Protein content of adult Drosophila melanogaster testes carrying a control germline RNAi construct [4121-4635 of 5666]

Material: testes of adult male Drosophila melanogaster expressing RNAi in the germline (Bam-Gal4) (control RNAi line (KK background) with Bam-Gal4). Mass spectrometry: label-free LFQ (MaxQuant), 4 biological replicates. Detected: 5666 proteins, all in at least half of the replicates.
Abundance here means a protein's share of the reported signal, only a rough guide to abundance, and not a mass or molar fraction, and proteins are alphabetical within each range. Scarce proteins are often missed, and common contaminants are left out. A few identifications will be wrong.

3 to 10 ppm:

| gene name | description |
| --- | --- |
| 38C.42 | Calmodulin-lysine N-methyltransferase |
| 825-Oak | 825-Oak |
| A16 | LD10135p |
| ACXA | adenylate cyclase |
| ACXC | adenylate cyclase |
| Adgf-B | Adenosine deaminase |
| AdipoR | Adiponectin receptor protein |
| alc | 5'-AMP-activated protein kinase subunit beta-1 |
| Alg11 | GDP-Man:Man(3)GlcNAc(2)-PP-Dol alpha-1,2-mannosyltransferase |
| Alg13 | UDP-N-acetylglucosamine transferase subunit ALG13 |
| alpha-Man-Ia | Mannosyl-oligosaccharide alpha-1,2-mannosidase IA |
| alpha-Man-Ib | alpha-1,2-Mannosidase |
| Ama | Protein amalgam |
| anon-SAGE:Wang-110 | trypsin |
| anon-SAGE:Wang-122 | Uncharacterized protein, isoform B |
| anon-WO0172774.52 | RH33377p |
| antr | Antares, isoform A |
| arm | Armadillo segment polarity protein |
| Arp10 | Actin-related protein 10, isoform A |
| Atg9 | Autophagy-related protein 9 |
| Bap111 | Brahma associated protein 111kD |
| BcDNA:AT04844 | FI19307p1 |
| BcDNA:AT13283 | GEO13014p1 |
| BcDNA:AT16234 | Uncharacterized protein, isoform B |
| BcDNA:AT16918 | AT16918p |
| BcDNA:AT30929 | AT30929p |
| BcDNA:AT31683 | Uncharacterized protein, isoform C |
| BcDNA:HL08157 | GEO04547p1 |
| BcDNA:LP09525 | AT04058p |
| BcDNA:RE07994 | Nucleolar protein 16 |
| BEAF-32 | Boundary element associated factor |
| Best1 | Bestrophin 1, isoform B |
| BEST:GH09055 | Zinc carboxypeptidase A 1 |
| BEST:GH25016 | RE42475p |
| betaggt-I | Geranylgeranyl transferase type-1 subunit beta |
| betaTub65B | beta-Tubulin at 65B |
| BG:DS00810.1 | RING-type E3 ubiquitin transferase |
| BG:DS02252.1 | AT09889p |
| BG:DS03023.2 | Sugar phosphate phosphatase |
| bug | Bunker gear |
| cact | NF-kappa-B inhibitor cactus |
| cbc | Protein CLP1 homolog |
| Cbp20 | Nuclear cap-binding protein subunit 2 |
| Ccm3 | Cerebral cavernous malformation 3 |
| Cdc14 | Cell division cycle 14, isoform E |
| CG11141 | WD repeat-containing protein CG11141 |
| CG11460 | Uncharacterized protein, isoform B |
| CG11620 | Uncharacterized protein, isoform C |
| CG11945 | Uncharacterized protein, isoform D |
| CG11955 | Aminopeptidase |
| CG12432 | SD02996p |
| CG13569-1 | SCP domain-containing protein |
| CG14318 | Uncharacterized protein, isoform A |
| CG1542 | Probable rRNA-processing protein EBP2 homolog |
| CG1637-RA | Purple acid phosphatase |
| CG30459 | Uncharacterized protein |
| CG31141-RA | Elongation of very long chain fatty acids protein |
| CG31729-RA | Phospholipid-transporting ATPase |
| CG32737-ORFB | Uncharacterized protein, isoform F |
| CG32953 | MICOS complex subunit MIC13 |
| CG33090 | Non-lysosomal glucosylceramidase |
| CG43427 | Uncharacterized protein CG43427 |
| CG4364 | Pescadillo homolog |
| CG6171 | Aprataxin and PNK-like factor |
| CG6471 | AT27928p |
| CG6712 | Probable ribosome production factor 1 |
| CG7308 | AT12644p |
| CG7388 | Uncharacterized protein, isoform A |
| CG7601 | Dehydrogenase/reductase SDR family protein 7-like |
| CG8185 | LD40680p |
| CG9338 | UPAR/Ly6 domain-containing protein CG9338 |
| chico | Insulin receptor substrate 1 |
| CkIalpha | Casein kinase I isoform alpha |
| Cks85A | Cyclin-dependent kinases regulatory subunit |
| cm | Carmine, isoform A |
| cno | Canoe, isoform E |
| CoRest | REST corepressor |
| Cpr73D | Cuticular protein 73D, isoform B |
| CR42848 | Uncharacterized protein |
| CR43784 | DUF4777 domain-containing protein |
| CstF50 | Cleavage stimulation factor subunit 1 |
| Cul5 | Cullin-5 |
| cv-d | Crossveinless d |
| Cyp12b2 | Probable cytochrome P450 12b2, mitochondrial |
| Cyp309a2 | Probable cytochrome P450 309a2 |
| Cyp312a1 | Probable cytochrome P450 312a1 |
| Cyp4p1 | Cytochrome P450 4p1 |
| Cyp6a9 | Cytochrome P450 6a9 |
| Cyp6d4 | Probable cytochrome P450 6d4 |
| dgt3 | Augmin complex subunit dgt3 |
| Dic1 | BcDNA.GH02431 |
| djl | Don juan like |
| Dmel\CG10194 | GH04973p |
| Dmel\CG10237 | Uncharacterized protein, isoform A |
| Dmel\CG10809 | Ankyrin repeat domain-containing protein 54 |
| Dmel\CG10877 | LP04613p |
| Dmel\CG10898 | LD28119p |
| Dmel\CG11158 | RH22417p |
| Dmel\CG11262 | Citrate transporter-like domain-containing protein |
| Dmel\CG11396 | RE19263p |
| Dmel\CG1143 | Uncharacterized protein, isoform A |
| Dmel\CG11828 | Prolyl 4-hydroxylase alpha subunit domain-containing protein |
| Dmel\CG12159 | GH27834p |
| Dmel\CG12301 | LD31322p |
| Dmel\CG12446 | AT15442p |
| Dmel\CG12519 | GEO09638p1 |
| Dmel\CG12560 | Uncharacterized protein, isoform C |
| Dmel\CG12637 | IP09335p |
| Dmel\CG12689 | Uncharacterized protein |
| Dmel\CG12691 | IP04124p |
| Dmel\CG12692 | AT12544p |
| Dmel\CG12698 | Cyclic nucleotide-binding domain-containing protein |
| Dmel\CG12782 | Uncharacterized protein |
| Dmel\CG12926 | FI02944p |
| Dmel\CG13047 | Cuticle protein 16.5 |
| Dmel\CG13097 | U3 small nucleolar ribonucleoprotein protein MPP10 |
| Dmel\CG13255 | MIP08452p |
| Dmel\CG13426 | Protein transport protein Sec61 subunit gamma |
| Dmel\CG13539 | AT07608p |
| Dmel\CG13603 | GH22341p |
| Dmel\CG13700 | Uncharacterized protein, isoform D |
| Dmel\CG13771 | Uncharacterized protein, isoform A |
| Dmel\CG13871 | Uncharacterized protein |
| Dmel\CG13907 | GH22266p |
| Dmel\CG14006 | AT07567p |
| Dmel\CG14011 | FI21938p1 |
| Dmel\CG14341 | Male-enhanced antigen 1 |
| Dmel\CG14689 | AT01605p |
| Dmel\CG1494 | Uncharacterized protein, isoform B |
| Dmel\CG15019 | GEO12024p1 |
| Dmel\CG15445 | LD38858p |
| Dmel\CG15456 | Migration and invasion enhancer 1 |
| Dmel\CG15576 | GEO11596p1 |
| Dmel\CG15784 | IP13321p |
| Dmel\CG15930 | Tudor domain-containing protein |
| Dmel\CG1620 | Uncharacterized protein, isoform A |
| Dmel\CG1638 | HotDog ACOT-type domain-containing protein |
| Dmel\CG16756 | lysozyme |
| Dmel\CG16964 | GEO09330p1 |
| Dmel\CG16995 | FI16842p1 |
| Dmel\CG17154 | IP04456p |
| Dmel\CG17217 | GEO12039p1 |
| Dmel\CG17493 | Uncharacterized protein, isoform B |
| Dmel\CG17717 | AT19932p |
| Dmel\CG17754 | Kelch-like protein diablo |
| Dmel\CG17770 | MIP05401p |
| Dmel\CG17776 | GEO10196p1 |
| Dmel\CG17996 | COX assembly mitochondrial protein |
| Dmel\CG18128 | purine-nucleoside phosphorylase |
| Dmel\CG18135 | LD45843p |
| Dmel\CG18171 | MIP04866p |
| Dmel\CG1847 | HL02936p |
| Dmel\CG18596 | LP02352p |
| Dmel\CG2258 | LD35927p |
| Dmel\CG2574 | AT30415p |
| Dmel\CG2577 | non-specific serine/threonine protein kinase |
| Dmel\CG2812 | Uncharacterized protein |
| Dmel\CG3040 | GM01152p |
| Dmel\CG30429 | MORN repeat-containing protein 3 |
| Dmel\CG31008 | MIP05217p |
| Dmel\CG31327 | Uncharacterized protein |
| Dmel\CG31347 | FI08055p |
| Dmel\CG31546 | GH07691p |
| Dmel\CG31693 | Uncharacterized protein, isoform A |
| Dmel\CG31705 | BcDNA.GH07269 |
| Dmel\CG31937 | IP05441p |
| Dmel\CG3199 | FI08034p |
| Dmel\CG32061 | IP08601p |
| Dmel\CG32228 | Uncharacterized protein |
| Dmel\CG32276 | GEO09675p1 |
| Dmel\CG32638 | FI19011p1 |
| Dmel\CG3358 | Deoxyribonuclease TATDN1 |
| Dmel\CG3436 | U5 small nuclear ribonucleoprotein 40 kDa protein |
| Dmel\CG3552 | Uncharacterized protein, isoform A |
| Dmel\CG3663 | Isochorismatase domain-containing protein 1 |
| Dmel\CG3842 | GH10714p |
| Dmel\CG4230 | GH16729p |
| Dmel\CG42307 | GH15104p1 |
| Dmel\CG42376 | GH09380p1 |
| Dmel\CG42579 | HDC19846 |
| Dmel\CG42590 | Uncharacterized protein |
| Dmel\CG42810 | GEO02111p1 |
| Dmel\CG43075 | Uncharacterized protein |
| Dmel\CG43277 | Uncharacterized protein |
| Dmel\CG43371 | Secreted protein |
| Dmel\CG43402 | MIP12608p |
| Dmel\CG4375 | AT13819p |
| Dmel\CG4462 | IP21853p |
| Dmel\CG45603 | Secreted protein |
| Dmel\CG4594 | Enoyl-CoA delta isomerase 1, mitochondrial |
| Dmel\CG46298 | Uncharacterized protein, isoform A |
| Dmel\CG5050 | AT13217p1 |
| Dmel\CG5276 | Apyrase |
| Dmel\CG5509 | FI16152p1 |
| Dmel\CG5608 | Protein VAC14 homolog |
| Dmel\CG5850 | Uncharacterized protein, isoform C |
| Dmel\CG5853 | FI22810p1 |
| Dmel\CG6071 | Aminopeptidase N |
| Dmel\CG6330 | GH09623p |
| Dmel\CG6398 | LD36024p |
| Dmel\CG6683 | LD07728p |
| Dmel\CG6962 | LD28817p |
| Dmel\CG7011 | Endoplasmic reticulum-Golgi intermediate compartment protein 3 |
| Dmel\CG7133 | DnaJ homolog subfamily B member 9 |
| Dmel\CG7208 | Uncharacterized protein, isoform A |
| Dmel\CG7378 | Dual specificity protein phosphatase |
| Dmel\CG7382 | Mitochondrial import inner membrane translocase subunit Tim21 |
| Dmel\CG7550 | IP10160p |
| Dmel\CG7706 | FHA domain-containing protein |
| Dmel\CG7742 | GH15768p |
| Dmel\CG8237 | LD27256p |
| Dmel\CG8289 | Uncharacterized protein, isoform B |
| Dmel\CG8565 | non-specific serine/threonine protein kinase |
| Dmel\CG8586 | Phenoloxidase-activating factor 2 |
| Dmel\CG8750 | GEO07172p1 |
| Dmel\CG8851 | FI08260p |
| Dmel\CG9592 | Vacuolar ATPase assembly protein VMA22 |
| Dmel\CG9643 | Protein-lysine N-methyltransferase CG9643 |
| Dmel\CG9667 | RE31520p |
| Dmel\CG9706 | FI21241p1 |
| Dmel\CG9752 | Queuosine 5'-phosphate N-glycosylase/hydrolase |
| Dmel\CG9970 | FI23148p1 |
| DMG8-chr3R.40.015 | Uncharacterized protein, isoform E |
| dnc | 3',5'-cyclic-AMP phosphodiesterase |
| Dph6 | Diphthine--ammonia ligase |
| DUBAI | Deubiquitinating apoptotic inhibitor, isoform A |
| Dus3 | tRNA-dihydrouridine(47) synthase |
| E(bx) | Nucleosome-remodeling factor subunit NURF301 |
| EG:39E1.2 | Protein KTI12 homolog |
| EG:8D8.4 | EG:8D8.4 protein |
| eIF4EHP | Eukaryotic translation initiation factor 4E homologous protein, isoform D |
| Elys | Protein ELYS homolog |
| EP(2)2054 | Uncharacterized protein, isoform B |
| Faa | Fumarylacetoacetase |
| Fatp2 | long-chain-fatty-acid--CoA ligase |
| FBgn 33734 | LD23856p |
| fdl | Probable beta-hexosaminidase fdl |
| Fitm2 | Acyl-coenzyme A diphosphatase FITM2 |
| fliI | Protein flightless-1 |
| frj | Membrane-bound acylglycerophosphatidylinositol O-acyltransferase frj |
| Frl | Formin-like protein |
| fzr2 | Fizzy-related protein homolog |
| Galml2 | Galactose mutarotase |
| GalT5 | Hexosyltransferase |
| Ge-1 | Enhancer of mRNA-decapping protein 4 homolog |
| Ggt-1 | Gamma-glutamyl transpeptidase, isoform A |
| gi23171351 | FI21235p1 |
| Gk1 | glycerol kinase |
| Gld | Glucose dehydrogenase [FAD, quinone] |
| Gli | FI18641p1 |
| gol | E3 ubiquitin-protein ligase goliath |
| Golgin104 | Golgin 104 |
| GPAT | Phospholipid/glycerol acyltransferase domain-containing protein |
| Grip91 | Gamma-tubulin complex component 3 |
| GstT3 | glutathione transferase |
| Hen1 | Small RNA 2'-O-methyltransferase |
| Hf | GH03980p |
| Hgsnat | Heparan-alpha-glucosaminide N-acetyltransferase, isoform A |
| Hsf | Heat shock factor protein |
| Hsp67Bc | Heat shock protein 67B3 |
| Hyccin | GH21176p |
| ICA69 | GH23156p |
| ida | Anaphase-promoting complex subunit 5 |
| IM10 | Immune-induced peptides |
| indra | Zinc finger protein indra |
| IntS6 | Integrator complex subunit 6 |
| IscU | Iron-sulfur cluster assembly enzyme IscU |
| Kank | BcDNA.GH03482 |
| Kdsr | 3-dehydrosphinganine reductase |
| l(1)10Bb | Protein BUD31 homolog |
| l(1)G0289 | LD40707p |
| l(2)SH0834 | FI06463p |
| l(3)72Dr | folate gamma-glutamyl hydrolase |
| l(3)neo43 | Cytochrome c oxidase assembly protein COX16 homolog, mitochondrial |
| lectin-28C | Lectin type C |
| Lsd-1 | Lipid storage droplets surface-binding protein 1 |
| LTV1 | Protein LTV1 homolog |
| MAGE | MAGE |
| Mal-B2 | alpha-glucosidase |
| March5 | E3 ubiquitin-protein ligase MARCHF5 |
| mdlc | CG4973 protein |
| Mesh1 | Guanosine-3',5'-bis(diphosphate) 3'-pyrophosphohydrolase MESH1 |
| Met75Ca | Met75Ca |
| metro | Menage a trois, isoform D |
| mew | Integrin alpha-PS1 |
| Mic10c | MICOS complex subunit MIC10 |
| mkg-p | GH05885p |
| Mon1 | Vacuolar fusion protein MON1 homolog |
| Mpped | Calcineurin-like phosphoesterase domain-containing protein |
| mRpL36 | Ribosomal protein |
| mRpS24 | Small ribosomal subunit protein uS3m |
| mRpS5 | Small ribosomal subunit protein uS5m |
| mst | Protein misato |
| mt:CoIII | Cytochrome c oxidase subunit 3 |
| Mtx2 | LD33138p |
| Mzt1 | GEO02508p1 |
| Naa40 | N-alpha-acetyltransferase 40 |
| NAAT1 | Sodium-dependent nutrient amino acid transporter 1 |
| Naprt | Nicotinate phosphoribosyltransferase |
| Naus | CTTNBP2 N-terminal-like protein |
| NdufV3 | NADH:ubiquinone oxidoreductase subunit V3 |
| neb | Kinesin-like protein |
| Neos | Neosin, isoform A |
| Nepl14 | GH14155p |
| NEST:bs05b09 | GEO11111p1 |
| NEST:bs06h05 | AT06885p |
| Nf1 | Neurofibromin 1, isoform D |
| nrm | Nurim homolog |
| Nup160 | Nuclear pore complex protein Nup160 homolog |
| Nup35 | Nucleoporin Nup35 |
| Nup37 | Nucleoporin Nup37 |
| Nup93-2 | Nuclear pore protein |
| nyo | FI18240p1 |
| osi | Electron transfer flavoprotein regulatory factor 1 homolog |
| Ostm1 | GH26007p |
| out | BcDNA.LD28120 |
| Pal1 | peptidylamidoglycolate lyase |
| Patr-1 | Protein associated with topo II related - 1, isoform A |
| Pgr | Uncharacterized protein, isoform B |
| PGRP-SB1 | Peptidoglycan-recognition protein SB1 |
| PH4alphaNE3 | procollagen-proline 4-dioxygenase |
| phtf | Protein phtf |
| Phyhd1 | Phytanoyl-CoA dioxygenase domain containing 1 |
| Pi4KIIIalpha | Phosphatidylinositol 4-kinase alpha |
| Piezo | Piezo-type mechanosensitive ion channel component |
| PIG-F | Phosphatidylinositol glycan anchor biosynthesis class F |
| PIG-O | GPI ethanolamine phosphate transferase 3, catalytic subunit |
| PIG-U | LD37974p |
| PIG-V | GPI mannosyltransferase 2 |
| PolQ | DNA polymerase theta |
| Polr1C | DNA-directed RNA polymerases I and III subunit RPAC1 |
| Polr2B | DNA-directed RNA polymerase II subunit RPB2 |
| Polr2I | DNA-directed RNA polymerase II subunit RPB9 |
| Pp4-19C | Serine/threonine-protein phosphatase 4 catalytic subunit |
| ppan | Protein Peter pan |
| Ppdh | Carbonyl reductase, isoform A |
| PPP4R2r | Serine/threonine-protein phosphatase 4 regulatory subunit 2 |
| primo-2 | Low molecular weight phosphotyrosine protein phosphatase 2 |
| Prp5 | Probable ATP-dependent RNA helicase DDX46 |
| Ptp4E | Protein-tyrosine-phosphatase |
| Ptp69D | Tyrosine-protein phosphatase 69D |
| pum | Maternal protein pumilio |
| Pvf1 | LD28763p |
| Rab9 | small monomeric GTPase |
| Rabex-5 | Rabaptin-5-associated exchange factor for Rab5 |
| rad50 | DNA repair protein RAD50 |
| RagA-B | GH04846p |
| Rat1 | 5'-3' exoribonuclease 2 homolog |
| Rbsn-5 | LD29542p |
| RfC3 | Activator 1 subunit 5 |
| RhoGAP19D | Rho GTPase activating protein at 19D, isoform B |
| RhoGEF2 | Rho guanine nucleotide exchange factor 2, isoform H |
| Rint1 | RINT1-like protein |
| RNaseX25 | Ribonuclease X25 |
| rnh1 | Ribonuclease H1 |
| RnpS1 | LD23870p |
| Rpp14b | GEO10372p1 |
| Rrp1 | Recombination repair protein 1 |
| Rrp4 | Exosome complex component RRP4 |
| Rrp42 | Ribosomal RNA-processing protein 42 |
| S2P | Membrane-bound transcription factor site-2 protease |
| SCCRO | DCN1-like protein 1 |
| SCCRO3 | DCN1-like protein 3 |
| scramb1 | Phospholipid scramblase |
| SD09067p | DUF2428 domain-containing protein |
| Sec10 | Exocyst complex component 5 |
| SerRS-m | serine--tRNA ligase |
| sgl | UDP-glucose 6-dehydrogenase |
| sinah | Probable E3 ubiquitin-protein ligase sinah |
| sinu | Sinuous |
| Sk2 | sphingosine kinase |
| Skadu | MIP05958p |
| sl | Phosphoinositide phospholipase C |
| Slimp | Serine--tRNA synthetase-like protein Slimp |
| Smyd5 | Protein-lysine N-trimethyltransferase SMYD5 |
| Snx21 | Sorting nexin 21, isoform B |
| SP191 | AT20289p |
| Spn75F | Male accessory gland protein |
| Srrm1 | Serine/arginine repetitive matrix protein 1 |
| sti | non-specific serine/threonine protein kinase |
| su(f) | Protein suppressor of forked |
| Sur-8 | Leucine-rich repeat protein soc-2 homolog |
| Suv3 | ATP-dependent RNA helicase SUV3 homolog, mitochondrial |
| Tao | Serine/threonine-protein kinase Tao |
| Taz | Tafazzin |
| Tbc1d22 | LD44506p |
| Tbh | Tyramine beta-hydroxylase |
| Tcs3 | Probable tRNA N6-adenosine threonylcarbamoyltransferase |
| Tcs5 | non-specific serine/threonine protein kinase |
| Tengl3 | Testis EndoG-Like 3 |
| teq | Tequila, isoform D |
| THADA | tRNA (32-2'-O)-methyltransferase regulator THADA |
| thoc5 | THO complex subunit 5 |
| Tim17a1 | Probable mitochondrial import inner membrane translocase subunit Tim17 3 |
| Tim17b | Translocase of the inner mitochondrial membrane 17b, isoform A |
| Tmem126 | Transmembrane protein 126 |
| Tmem208 | Transmembrane protein 208 |
| Tmem70 | Transmembrane protein 70 homolog, mitochondrial |
| Tpst | Protein-tyrosine sulfotransferase |
| Trs20 | Probable trafficking protein particle complex subunit 2 |
| Trs31 | Trafficking protein particle complex subunit 5 |
| trus | Toys are us |
| Tsr1 | Pre-rRNA-processing protein TSR1 homolog |
| TTLL15 | LD09343p |
| Uaf1 | WD repeat-containing protein 48 homolog |
| Unr | RNA-binding protein Unr |
| Usp32 | Ubiquitin carboxyl-terminal hydrolase 32 |
| Vamp7 | Vesicle-associated membrane protein 7 |
| vers | LD20590p |
| VGlut2 | Sialin |
| Vha36-3 | V-type proton ATPase subunit D 2 |
| vis | Vismay, isoform B |
| Vps15 | non-specific serine/threonine protein kinase |
| Vps16A | Vacuolar protein sorting-associated protein 16 homolog |
| wde | BcDNA.LD26050 |
| Wrb | AT11343p |
| wuc | Wake-up-call, isoform A |
| Wwox | WW domain-containing oxidoreductase |
| XNP | Transcriptional regulator ATRX homolog |
| Xpd | General transcription and DNA repair factor IIH helicase subunit XPD |
| yrt | Moesin/ezrin/radixin homolog 1 |
| ytr | U4/U6.U5 small nuclear ribonucleoprotein 27 kDa protein |

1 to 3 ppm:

| gene | protein name |
| --- | --- |
| 148274_at | Uncharacterized protein |
| ago | F-box/WD repeat-containing protein 7 |
| Atg2 | Autophagy-related protein 2 |
| Atg8a | Autophagy-related 8a, isoform A |
| BCAS2 | Pre-mRNA-splicing factor SPF27 |
| BcDNA:AT11049 | AT11049p |
| BEST:GH09876 | GH09876p |
| BigH1 | CG3509 protein |
| CAH14 | Carbonic anhydrase 14 |
| CanA-14F | Serine/threonine-protein phosphatase 2B catalytic subunit 3 |
| Cap-G | Chromosome associated protein G, isoform G |
| capu | Protein cappuccino |
| CCG31673 | Glyoxylate reductase/hydroxypyruvate reductase |
| CG13057 | Protein dpy-30 homolog |
| CG14621 | Solute carrier family 35 member E1 homolog |
| CG17465 | LD18032p |
| CG2811 | Putative gamma-glutamylcyclotransferase CG2811 |
| CG3817 | RRP15-like protein |
| CG43101-RA | MIP29410p1 |
| CG4666 | Protein THEM6 |
| cg7903 | Uncharacterized protein, isoform B |
| cg9346 | U2 snRNP-associated SURP motif-containing protein |
| Cyp6g1 | Cytochrome P450 6g1 |
| Cyt-b5-r | Cytochrome b5-related protein |
| dare | NADPH:adrenodoxin oxidoreductase, mitochondrial |
| Dmc1 | Uncharacterized protein, isoform A |
| Dmel\CG12320 | Protein AAR2 homolog |
| Dmel\CG12511 | Uncharacterized protein, isoform B |
| Dmel\CG12811 | IP06524p |
| Dmel\CG13018 | Cytochrome c oxidase assembly factor 5 |
| Dmel\CG13577 | FI06410p |
| Dmel\CG14668 | AT23701p |
| Dmel\CG15877 | IP09724p |
| Dmel\CG16986 | GEO12033p1 |
| Dmel\CG17272 | Myosin-2 essential light chain |
| Dmel\CG2616 | GH19222p |
| Dmel\CG30389 | Uncharacterized protein, isoform A |
| Dmel\CG31251 | Nuclear migration protein nudC |
| Dmel\CG31373 | Peptide deformylase |
| Dmel\CG32536 | LD05272p |
| Dmel\CG3420 | RE40412p |
| Dmel\CG34228 | HDC05827 |
| Dmel\CG3719 | EG:132E8.3 protein |
| Dmel\CG42371 | GH19557p |
| Dmel\CG6231 | FI18650p1 |
| Dmel\CG6576 | IP10051p |
| Dmel\CG7222 | LD11371p |
| Dmel\CG7974 | GM02612p |
| Dmel\CG8372 | SD10877p |
| Dmel\CG9498 | FI04444p |
| dokb | RH45712p |
| E1JIY0 | Palmitoyltransferase |
| fus | RNA-binding protein fusilli |
| GILT3 | GILT-like protein 3 |
| Jhbp13 | GH20621p |
| Jra | Transcription factor Jra |
| l(2)k09848 | LD47540p |
| LeuRS-m | leucine--tRNA ligase |
| Lfg | AT21555p |
| lili | Protein Lilipod |
| Med | Mothers against decapentaplegic homolog |
| MESR3 | Misexpression suppressor of ras 3 |
| mlt | GH13040p |
| morgue | E2 ubiquitin-conjugating enzyme |
| nAChRalpha5 | Nicotinic acetylcholine receptor alpha5, isoform B |
| Nadsyn | Glutamine-dependent NAD(+) synthetase |
| NC2alpha | Negative cofactor 2alpha |
| Ndae1 | Anion exchange protein |
| Oadh | Probable 2-oxoadipate dehydrogenase complex component E1 homolog |
| opm | Opossum, isoform A |
| otk | Tyrosine-protein kinase-like otk |
| pasi2 | LD42595p |
| Pde8 | High affinity cAMP-specific and IBMX-insensitive 3',5'-cyclic phosphodiesterase 8 |
| Polr2L | DNA-directed RNA polymerases I, II, and III subunit RPABC5 |
| Prosbeta5R2 | Proteasome subunit beta type |
| Prp3 | Precursor RNA processing 3, isoform A |
| qkr54B | Quaking related 54B, isoform A |
| rho-4 | Rhomboid-4 |
| RhoGAPp190 | Rho GTPase-activating protein 190 |
| RpL10Aa | Large ribosomal subunit protein uL1 |
| sa | Transcription initiation factor TFIID subunit 8 |
| Snapin | SNAPIN protein homolog |
| sowi | IP07034p |
| SP1029 | Aminopeptidase |
| Spt6 | Transcription elongation factor SPT6 |
| Srp54 | LD29830p |
| sxc | UDP-N-acetylglucosamine--peptide N-acetylglucosaminyltransferase 110 kDa subunit |
| TU37B1 | LD29741p |
| tum | Rac GTPase-activating protein 1 |
| Ugalt | UDP-galactose transporter |
| upSET | UpSET, isoform A |
| Vsp37A | AT10251p |
| woc | Without children, isoform D |